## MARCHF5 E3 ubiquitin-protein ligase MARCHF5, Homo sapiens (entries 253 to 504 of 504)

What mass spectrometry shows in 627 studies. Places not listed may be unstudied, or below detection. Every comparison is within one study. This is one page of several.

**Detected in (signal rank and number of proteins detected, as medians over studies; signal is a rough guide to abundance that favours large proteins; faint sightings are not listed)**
- SNU-C5 cells (Homo sapiens with Escherichia coli) | #4100 of 9100 (1 study)
- colon cancer cells | #3400 of 6100 (1 study)
- U937 cells | #3300 of 5800 (2 studies, 2700 to 3900)
- Kasumi-1 cells | #3100 of 5200 (2 studies, 2700 to 3600)
- cardiac fibroblasts | #2700 of 3900 (1 study)
- Caco-2 cells | #3100 of 5200 (3 studies, 2300 to 4700)
- Ishikawa cells | #2700 of 3900 (1 study)
- SK-MEL-2 cells | #3500 of 6600 (1 study)
- H4 cells | #3100 of 5100 (1 study)
- SW1463 cells | #4000 of 8600 (1 study)
- RCC4 cells | #3500 of 6300 (1 study)
- induced pluripotent stem cells | #3900 of 8000 (7 studies, 3500 to 5300)
- SNU-C5 cells | #3900 of 8000 (1 study)
- GAMG cells | #3600 of 7000 (2 studies, 3200 to 4100)
- exocrine pancreas parenchyma | #3400 of 5900 (1 study)
- Hep3B2.1-7 cells | #3600 of 6600 (1 study)
- K562 cells | #3500 of 6200 (15 studies, middle half 2900 to 3800)
- synovial fibroblasts | #3400 of 6000 (1 study)
- iPSC-derived neural cells | #4000 of 8300 (1 study)
- HT-29 cells | #4000 of 8300 (4 studies, 2000 to 5900)
- prostate cancer organoids | #3700 of 7100 (1 study)
- MUTZ-3 cells | #2900 of 4200 (1 study)
- kidney tubulointerstitium | #3700 of 6800 (1 study)
- perirhinal cortex | #3100 of 4900 (1 study)
- HL-60 cells | #3300 of 5300 (3 studies, 2100 to 3900)
- HepAD38 cells | #3000 of 4400 (1 study)
- JJN-3 cells | #4200 of 8400 (1 study)
- SCC13 cells | #3000 of 4400 (1 study)
- THP-1 macrophages | #3400 of 5600 (1 study)
- fibroblasts | #3100 of 4700 (3 studies, 2200 to 3200)
- SW480 cells | #4100 of 8200 (4 studies, 2900 to 5000)
- HEK293T cells (Homo sapiens with Severe acute respiratory syndrome coronavirus 2) | #3300 of 5200 (1 study)
- KG-1 cells | #3600 of 6000 (1 study)
- 1321N1 cells | #4800 of 11000 (1 study)
- AMO-1 cells | #3300 of 5300 (1 study)
- peripheral blood AML blasts | #3400 of 5500 (1 study)
- A375 cells | #3700 of 6400 (8 studies, middle half 3100 to 4200)
- Capan-2 cells | #3200 of 4900 (1 study)
- cerebral cortex | #3300 of 5200 (2 studies, 2100 to 4500)
- MM.1S cells | #3600 of 6100 (2 studies, 3100 to 4200)
- pericytes | #3700 of 6500 (1 study)
- Panc-1 cells | #3800 of 6600 (5 studies, 2800 to 4900)
- 1BR3-hTERT cells | #4000 of 7400 (1 study)
- AML cells | #3600 of 6000 (1 study)
- MFM223 and MDA-MB-231 cells | #3900 of 6900 (1 study)
- dermal lymphatic endothelial cells | #3200 of 4600 (1 study)
- EBC-1 cells | #3900 of 7100 (1 study)
- Hs 578T cells | #3600 of 5800 (1 study)
- breast tumor | #3200 of 4600 (1 study)
- temporal cortex | #3400 of 5300 (1 study)
- RS4;11 cells | #3600 of 5800 (1 study)
- LM3 cells | #3400 of 5300 (1 study)
- pericytes (Homo sapiens with Severe acute respiratory syndrome coronavirus 2) | #3800 of 6500 (1 study)
- right atrium | #3400 of 5200 (1 study)
- HMy2.C1R cells | #4200 of 7700 (1 study)
- N/TERT keratinocytes | #3300 of 4700 (1 study)
- iPSC-derived microglia | #3800 of 6500 (3 studies, 2000 to 4400)
- SKM-1 cells | #3700 of 6000 (1 study)
- A375R cells | #3600 of 5600 (1 study)
- LS1034 cells | #4200 of 7900 (1 study)
- monocyte-derived macrophages | #3600 of 5700 (4 studies, 2900 to 3700)
- pleura | #3600 of 5500 (1 study)
- kidney | #3800 of 6400 (1 study)
- anterior lens capsule | #3600 of 5500 (1 study)
- hTERT RPE-1 cells | #4100 of 7100 (3 studies, 2300 to 4500)
- HFFF-TERT fibroblasts (Homo sapiens with human cytomegalovirus) | #3700 of 5800 (1 study)
- liver spheroids | #3700 of 5900 (1 study)
- H460 cells | #3900 of 6500 (1 study)
- HEK293 Flp-In cells | #4500 of 8400 (1 study)
- SK-MEL-28 cells | #5100 of 11000 (1 study)
- embryonic stem cells | #4200 of 7200 (3 studies, 3200 to 4800)
- pericytes (Homo sapiens with Human immunodeficiency virus 1 with Severe acute respiratory syndrome coronavirus 2) | #3900 of 6500 (1 study)
- exocrine pancreas | #4000 of 6700 (1 study)
- cancer cell lines | #4100 of 6900 (2 studies, 3200 to 4900)
- differentiated neural progenitor cells | #3800 of 5900 (1 study)
- MOLM-13 cells | #3800 of 5800 (3 studies, 2500 to 4000)
- neural progenitor cells | #4300 of 7500 (2 studies, 4200 to 4300)
- articular chondrocytes | #4200 of 7200 (1 study)
- kidney tubular epithelial cells | #4800 of 9200 (1 study)
- iPSC-derived neuronal cells | #4400 of 7600 (1 study)
- Calu-3 cells | #4300 of 7400 (2 studies, 3800 to 4800)
- pancreatic islets | #4200 of 6900 (1 study)
- enteroids | #4000 of 6300 (1 study)
- colon | #3800 of 5600 (2 studies, 2900 to 4600)
- Calu-3 cells (Homo sapiens with Severe acute respiratory syndrome coronavirus 2) | #4400 of 7500 (2 studies, 3600 to 5100)
- HEL cells | #3800 of 5500 (1 study)
- soleus muscle | #3900 of 5800 (1 study)
- TIG-3 cells | #4200 of 6700 (1 study)
- H441 cells | #4500 of 7700 (2 studies, 3500 to 5500)
- A549-hACE2 cells | #4200 of 6700 (1 study)
- metastatic pancreatic ductal adenocarcinoma tumor | #4300 of 7000 (1 study)
- NB4 cells | #4000 of 6000 (1 study)
- OECM-1 cells | #4200 of 6700 (1 study)
- OCI-AML5 cells | #4000 of 5900 (1 study)
- EOL-1 cells | #4000 of 5900 (1 study)
- MCF7 and T47D cells | #4400 of 7400 (1 study)
- Huh7 cells (Homo sapiens with MERS coronavirus) | #4300 of 6900 (1 study)
- A549-hACE2 cells (Homo sapiens with Severe acute respiratory syndrome coronavirus 2) | #4200 of 6700 (1 study)
- iPSC-derived myoblasts | #3900 of 5700 (1 study)
- MM6 cells | #4000 of 5900 (1 study)
- SEM cells | #4700 of 8100 (1 study)
- HCCLM3 cells | #4000 of 5800 (1 study)
- KG-1a cells | #4000 of 6000 (1 study)
- SET-2 cells | #4100 of 5900 (1 study)
- HPAC cells | #4100 of 6100 (1 study)
- induced hepatocytes | #4000 of 5900 (1 study)
- MRC-5 cells | #4100 of 5900 (1 study)
- liver metastasis | #4500 of 7000 (1 study)
- MD55A3 cells | #4700 of 7700 (1 study)
- SW620 cells | #4600 of 7200 (2 studies)
- Mono-Mac-6 cells | #4200 of 6000 (1 study)
- OCI-AML3 cells | #4200 of 6000 (1 study)
- iPSC-derived midbrain progenitor cells | #4500 of 6700 (1 study)
- RC-K8 cells | #4800 of 7800 (1 study)
- cervical squamous cell carcinoma cells | #4400 of 6300 (1 study)
- renal proximal tubular epithelial cells | #4400 of 6400 (1 study)
- foreskin fibroblasts | #4700 of 7200 (1 study)
- organotypic epidermis | #4500 of 6700 (1 study)
- renal proximal tubular epithelial cells (Homo sapiens with BK polyomavirus) | #4400 of 6400 (1 study)
- HFFF-TERT fibroblasts (Homo sapiens with Human betaherpesvirus 5) | #4600 of 7000 (2 studies, 3800 to 5400)
- SW1990 cells | #4600 of 7000 (1 study)
- mesangial cells | #4600 of 6800 (1 study)
- trophectoderm-like cells | #5300 of 8600 (1 study)
- gastric cancer cell lines | #4900 of 7500 (1 study)
- MelJuSo cells | #4600 of 6700 (1 study)
- QBI-293 cells | #4800 of 7000 (1 study)
- iPSC-derived cardiac cells | #4700 of 6800 (1 study)
- colorectal tumor | #5800 of 10000 (1 study)
- breast | #5000 of 7300 (1 study)
- mammary xenograft tumor (Homo sapiens with Mus musculus) | #5500 of 8100 (1 study)
- head and neck squamous cell carcinoma tumor | #5900 of 9200 (1 study)
- lung | #6200 of 9800 (2 studies, 5100 to 7200)
- lymphoma cell lines | #6100 of 9100 (1 study)
- prefrontal cortex | #5900 of 8500 (1 study)

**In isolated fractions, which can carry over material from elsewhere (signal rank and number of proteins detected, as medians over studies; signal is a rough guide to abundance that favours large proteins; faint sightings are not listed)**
- SH-SY5Y cells, mitochondria | #370 of 3000 (1 study)
- HCT116 cells, mitochondria | #370 of 2700 (1 study)
- HEK293T cells, mitochondria | #500 of 2900 (1 study)
- cerebral cortex, sarkosyl-insoluble fraction | #450 of 1800 (1 study)
- U2OS cells, mitochondrial membranes | #630 of 3600 (1 study)
- SHEP21N cells, membranes | #610 of 3200 (1 study)
- retinal pigment epithelium, mitochondria-enriched fraction | #790 of 4100 (1 study)
- Kelly cells, plasma membrane | #730 of 3400 (1 study)
- umbilical vein endothelial cells, mitochondria | #700 of 2900 (1 study)
- HAP1 cells, mitochondria | #720 of 2700 (1 study)
- IMR-90 cells, insoluble fraction | #1200 of 7300 (1 study)
- U2OS cells, mitochondria-enriched membranes | #870 of 3900 (1 study)
- SK-N-AS cells, plasma membrane | #920 of 4400 (1 study)
- NCI-H358 tumoroids, extracellular matrix extract | #750 of 2500 (1 study)
- SK-N-BE(2)-C cells, plasma membrane | #1100 of 4900 (1 study)
- glioblastoma cells, mitochondria-associated membranes | #1400 of 7500 (1 study)
- IMR-5 cells, plasma membrane | #1100 of 4500 (1 study)
- HEK293 cells, mitochondria | #1200 of 4900 (4 studies, 340 to 1800)
- NGP cells, plasma membrane | #1300 of 5500 (1 study)
- neuroblastoma xenograft, plasma membrane | #1200 of 4300 (1 study)
- IMR-90 cells, soluble fraction | #1500 of 7100 (1 study)
- HCT116 cells, membranes | #1100 of 3800 (1 study)
- HCT116 cells, nucleus | #1400 of 4700 (1 study)

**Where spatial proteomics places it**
- mitochondrion | MRC-5 cells, fibroblasts, liver, HEK293 cells, SGBS adipocytes, THP-1 cells, iNeurons, A549 cells

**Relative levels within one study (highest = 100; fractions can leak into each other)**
- biliary tract cancer cell lines 100, ovary cancer cell lines 76, central nervous system cancer cell lines 74, upper aerodigestive tract cancer cell lines 73, down to haematopoietic and lymphoid cancer cell lines 39
- HCC2157 cells 100, BT-549 cells 57, MDA-MB-231 cells 56, MDA-MB-468 cells 54, down to HCC1937 cells 35
- hepatocytes 100, hepatic stellate cells 44, liver sinusoidal endothelial cells 25, Kupffer cells 22
- HUVEC 100, iPSC-derived endothelial cells 90, induced pluripotent stem cells 33
- fractions of trophectoderm stem cells: nanovesicles 100, whole 17
- PANC-1 cells 100, Panc 10.05 cells 82, MIA PaCa-2 cells 53, HPAC cells 41, down to AsPC-1 cells 26
- OVSAHO cells 100, CaOV3 cells 88, JHOC-5 cells 85, ES-2 cells 78, down to SK-OV-3 cells 37
- fractions of HEK293T cells: SEC61b-positive ER membrane vesicles 100, whole 55, microsomes 48
- fractions of MDA-MB-231 cells: motile vesicles 100, large extracellular vesicles 81, blebbisomes 62, small extracellular vesicles 8

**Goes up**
- human A1847 ovarian cancer cells | dBET6-resistant vs parental | 1.9× (n=4)
- human ASC/TERT1 adipose-derived mesenchymal stem cells carrying an empty vector | osteogenic induction for 14 days vs growth medium (day 0), mock control cells | 1.8× (n=3)
- human bone marrow-derived mesenchymal stromal cells expanded in culture | adipogenic differentiation (14 days) vs undifferentiated | 2.5× (n=5)
- surgically resected breast tissue from patients with triple-negative breast cancer | triple-negative breast tumor vs matched adjacent non-tumor tissue | 1.7× (n=9)
- brain microvessels isolated from post-mortem human cortex | development group (neonates and infants) vs children and adults | 1.9× (n=10)
- 10-week cortical organoids differentiated from human induced pluripotent stem cells vs human induced pluripotent stem cells (UCLiOO017-A-1 line) | cortical organoids (IDMA medium) vs undifferentiated iPSCs | 5.8× (n=3)
- 10-week cortical organoids differentiated from human induced pluripotent stem cells vs human induced pluripotent stem cells (UCLiOO017-A-1 line) | cortical organoids (BrainPhys medium) vs undifferentiated iPSCs | 9.2× (n=3)
- human neocortex-derived neuroepithelial stem cell cultures | 90 days of differentiation vs undifferentiated stem cells | 1.9× (n=3)
- adipocytes differentiated in culture from stromal vascular fraction cells of human subcutaneous adipose tissue | rosiglitazone vs solvent control | 1.8× (n=7)
- human EW-1 Ewing sarcoma cells with doxycycline-inducible EWSR1-FLI1 shRNA | doxycycline-induced EWSR1-FLI1 knockdown vs untreated | 1.5× (n=3)
- human HEK293 cells | MFN2-FLAG re-expression vs MFN2 knockout | 2.4× (n=5)
- human HEK293T cells | MG132 vs DMSO in complete medium | 1.6× (n=4)
- CD34-positive hematopoietic stem cells from mobilized peripheral blood of healthy donors, expanded in vitro | 14 days on 3D PDMS scaffolds vs day 0 | 1.9× (n=4)
- human hiPSC-derived Ngn2-induced neurons vs human hiPSCs | Ngn2-induced neurons (18 days) vs hiPSCs | 2.6× (n=2)
- H9 human embryonic stem cells differentiating into induced neurons by NGN2 induction | day 4 vs day 0 of neuronal differentiation | 1.7× (n=2)
- H9 human embryonic stem cells differentiating into induced neurons by NGN2 induction | day 6 vs day 0 of neuronal differentiation | 2.4× (n=2)
- H9 human embryonic stem cells differentiating into induced neurons by NGN2 induction | day 8 vs day 0 of neuronal differentiation | 2.7× (n=2)
- H9 human embryonic stem cells differentiating into induced neurons by NGN2 induction | day 10 vs day 0 of neuronal differentiation | 2.8× (n=2); this study has 2 more such comparisons
- human iPSC-derived NGN2-induced glial-free excitatory neurons (igNeurons) differentiated from iPSCs | 9 days of differentiation vs undifferentiated iPSCs | 2.4× (n=3)
- human iPSC-derived NGN2-induced glial-free excitatory neurons (igNeurons) differentiated from iPSCs | day 40 neurons vs undifferentiated iPSCs | 3.6× (n=3)
- human iPSC-derived cells carrying doxycycline-inducible NGN2, cultured feeder-free | day 7 of neuronal induction vs undifferentiated iPSCs | 1.9× (n=3)
- human iPSC-derived cells carrying doxycycline-inducible NGN2, cultured feeder-free | day 14 of neuronal induction vs undifferentiated iPSCs | 2.4× (n=3)
- human iPSC-derived cardiomyocytes | day 60 vs day 5 of maturation, wild type | 3.9× (n=3)
- human iPSC-derived cardiomyocytes | day 60 vs day 5 of maturation, cTnC D65A mutant | 3.1× (n=3)
- human iPSC-derived endothelial cells vs human induced pluripotent stem cells | iPSC-derived endothelial cells (day 21) vs undifferentiated iPSCs | 2.6× (n=3)
- human induced pluripotent stem cells differentiated into keratinocytes in culture | day 17 of differentiation vs day 0 | 2.5× (n=5)
- human KOLF2.1J iPSCs differentiated into neurons in culture | day 3 of neuronal differentiation vs undifferentiated iPSCs | 1.7× (n=5)
- human KOLF2.1J iPSCs differentiated into neurons in culture | day 7 of neuronal differentiation vs undifferentiated iPSCs | 3.8× (n=5)
- human KOLF2.1J iPSCs differentiated into neurons in culture | day 10 of neuronal differentiation vs undifferentiated iPSCs | 2.5× (n=5)
- human KOLF2.1J iPSCs differentiated into neurons in culture | day 14 of neuronal differentiation vs undifferentiated iPSCs | 3× (n=5); this study has 2 more such comparisons
- human Ff-I01 iPSCs differentiated into hepatocyte-like cells in 2D culture | day 4 of differentiation vs day 0 iPSCs | 1.6× (n=2)
- human Ff-I01 iPSCs differentiated into hepatocyte-like cells in 2D culture | day 7 of differentiation vs day 0 iPSCs | 1.5× (n=3)
- human Ff-I01 iPSCs differentiated into hepatocyte-like cells in 2D culture | day 9 of differentiation vs day 0 iPSCs | 1.5× (n=3)
- human Ff-I01 iPSCs differentiated into hepatocyte-like cells in 2D culture | day 11 of differentiation vs day 0 iPSCs | 1.7× (n=3); this study has 3 more such comparisons
- lysosomes isolated by Lyso-IP from human K562 CRISPRi cells (total lysosomal extract) | ATP6V1E1 knockdown vs non-targeting control | 1.7× (n=3)
- human K562 chronic myeloid leukemia cells and their imatinib-resistant derivative ImR | imatinib-resistant ImR vs parental K562, both drug-free | 1.3× (n=4)
- membrane proteins from human lung adenocarcinoma cell lines | CL1-5 cell line vs CL1-0 cell line | 1.8× (n=3)
- human MDA-MB-231 triple-negative breast cancer cells | cisplatin-resistant vs cisplatin-sensitive | 1.6× (n=3)
- human MDA-MB-231 breast cancer cells | palbociclib (7 days) vs DMSO, in serum-containing medium | 1.4× (n=2)
- human MHH-ES-1 Ewing sarcoma cells with doxycycline-inducible EWSR1-FLI1 shRNA | doxycycline-induced EWSR1-FLI1 knockdown vs untreated | 2× (n=3)
- human MOLM-14 acute myeloid leukemia cells | 100 nM crenolanib vs DMSO control | 1.3× (n=3)
- human SH-SY5Y neuroblastoma cells | retinoic acid (7 days) vs vehicle | quantified only in RA 7 d (n=3)
- human SH-SY5Y neuroblastoma cells | retinoic acid in 10% FBS for 6 days vs undifferentiated | 1.8× (n=3)
- PMA-differentiated human THP-1 macrophages vs human THP-1 cells | PMA-differentiated M0 macrophages vs undifferentiated THP-1 monocytes | 2.6× (n=3)
- human U1 promonocytic cells latently infected with HIV-1 | DON vs untreated | 1.3× (n=3)
- human UM-Chor1 chordoma cells expressing Cas9 | TBXT-inhibiting DARPin D4 vs control DARPin E3_5, both with non-targeting sgRNA | 1.5× (n=3)
- tissue-engineered human veins | reconditioning with whole blood vs decellularized | 1.4× (n=15)

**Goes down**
- human 22Rv1 prostate cancer cells vs human RWPE-1 benign prostate epithelial cells | 22Rv1 prostate cancer cells vs benign RWPE-1 cells, both in MEM | 1.7× (n=3)
- chromatin fraction of human BLaER1 cells | 6 h after induction vs uninduced, both DMSO vehicle | quantified only in 0 h DMSO (n=3)
- brain organoids derived from human induced pluripotent stem cells | prototypic OROV BeAn infection vs mock | 2× (n=3)
- brain organoids derived from human induced pluripotent stem cells | novel reassortant OROV infection vs mock | 1.9× (n=3)
- human C3A hepatocellular carcinoma cells | 3D culture vs 2D culture | 1.7× (n=3)
- engineered cardiac microtissues from human embryonic stem cell-derived cardiomyocytes and fibroblasts | hESC-macrophage engraftment vs no macrophages, day 3 | 1.8× (n=7)
- human HCT116 colorectal cancer cells | CSC-enriched spheroids in serum-free 3D culture vs adherent parental cells in serum-containing medium | 13× (n=3)
- human HEK293 cells | MFN2 knockout vs wild type | 2.3× (n=5)
- human induced pluripotent stem cells 201B7 vs human dermal fibroblasts HDF1388 in culture | iPSC 201B7 vs parental dermal fibroblasts | 1.9× (n=3)
- decellularized extracellular matrix deposited by iPSC-derived cardiac fibroblasts | pro-fibrotic conditions (no bFGF, higher seeding density) vs control (bFGF) | 2× (n=3)
- human LNCaP prostate cancer cells vs human RWPE-1 benign prostate epithelial cells | LNCaP prostate cancer cells vs benign RWPE-1 cells, both in MEM | 1.5× (n=3)
- human MCF7 breast cancer cells | tamoxifen-resistant (TAMR) vs parental, both serum-starved and unstimulated | 2.2× (n=3)
- human MDA-MB-231 breast cancer cells vs human MCF-10A breast epithelial cells | MDA-MB-231 triple-negative breast cancer cells vs non-tumorigenic MCF-10A cells | 3× (n=9)
- human PC3 prostate cancer cells vs human RWPE-1 benign prostate epithelial cells | PC3 prostate cancer cells vs benign RWPE-1 cells, both in MEM | 1.9× (n=3)
- human SUM159 breast cancer cells | MZ1-resistant vs parental | 1.7× (n=4)
- chromatin fraction of human U2OS cells | H2O2 (60 min) vs untreated | 2.2× (n=4)

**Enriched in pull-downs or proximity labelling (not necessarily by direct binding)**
- neutravidin pull-downs of clicked probe-labeled proteins from human epithelial cancer cells | x-alk-TA probe with UV vs without UV | quantified only in x-alk-TA UV (n=4)
- anti-FLAG pull-downs of mitochondria from human HEK293 Flp-In T-REx cells | FLAG-TOM20 pull-down vs control pull-down | 5.3× (n=4)
- anti-FLAG pull-downs from mitochondria of human HEK293T cells | TOMM22-FLAG pull-down vs empty vector pull-down | 4.7× (n=4)
- anti-FLAG pull-downs from mitochondria of human HEK293T cells | TOMM22-FLAG pull-down vs empty vector pull-down, both after tBu-PhoX crosslinking | 24× (n=5)
- human Group 3 medulloblastoma cells | NDP52 IP vs control IP, both irradiated | quantified only in NDP52 IP irradiated (n=3)
- anti-MFN2 immunoprecipitations from human MShef11 embryonic stem cells vs anti-IgG control immunoprecipitations from human MShef11 embryonic stem cells | MFN2 pull-down vs IgG control pull-down, in wild-type cells | quantified only in WT MFN2 IP (n=3)
- StcE E447D mucin pull-downs from human OVCAR-3 ovarian cancer cell lysate vs human OVCAR-3 ovarian cancer cell lysate | StcE E447D pull-down vs unenriched lysate | 33× (n=3)
- biotin-azide Neutravidin pull-downs of photo-crosslinked probe-labelled proteins from human SJSA-1 cells | OB-b3 probe (1 µM) vs null probe (20 µM) | quantified only in OB-b3 probe (n=4)
- biotin-azide Neutravidin pull-downs of photo-crosslinked probe-labelled proteins from human SJSA-1 cells | PP-2 probe (5 µM) vs null probe (20 µM) | quantified only in PP-2 probe (n=4)
- biotin-neutravidin enrichments of photo-crosslinked, clicked proteins from human SJSA-1 osteosarcoma cells | probe PP-2 vs parent compound without probe | quantified only in probe (n=4)
- APEX2 proximity-labelling streptavidin pull-downs from human U2OS Flp-In T-REx cells expressing mitochondria-anchored FRB-FIS1 | APEX2-ULK1-K46I vs APEX2 alone, both tethered to mitochondria | 7.8× (n=3)

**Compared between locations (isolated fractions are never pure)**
- Homo sapiens A549 cells | late vs early endosomes, infected without amphotericin B | 1.5× lower (n=3)
- Homo sapiens | primary adipocytes vs stromal vascular fraction | 3.2× higher (n=7)
- extracellular vesicles isolated by density gradient from postmortem brain tissue of individuals with Alzheimer's disease | density fraction 4 (endo-lysosomal-enriched EVs) vs fraction 1 (plasma membrane-enriched EVs) | 3.6× higher (n=8)
- extracellular vesicles isolated by density gradient from postmortem brain tissue of individuals with Alzheimer's disease | density fraction 7 (mitochondria-enriched EVs) vs fraction 4 (endo-lysosomal-enriched EVs) | 4.7× higher (n=8)
- extracellular vesicles isolated by density gradient from postmortem brain tissue of individuals with Alzheimer's disease | density fraction 8 vs fraction 1 | 14× higher (n=5)
- Homo sapiens CD4+ T cells | membrane/organelle fraction vs cytosol, resting cells | 2.2× higher (n=3)
- cortical brain tissue of healthy adult humans | isolated cerebral vessels vs bulk cortical tissue | 2.9× higher (n=4)
- Homo sapiens foreskin fibroblasts | nuclear vs cytoplasmic fraction, mock-infected | 2.5× lower (n=3)
- Homo sapiens | HUVECs vs iPSCs | 3× higher (n=3)
- Homo sapiens | liver sinusoidal endothelial cells vs hepatocytes | 3.7× lower (n=3)
- extracellular vesicles from human MDA-MB-231 breast cancer cells | MoVes vs small EVs | 10× higher (n=3)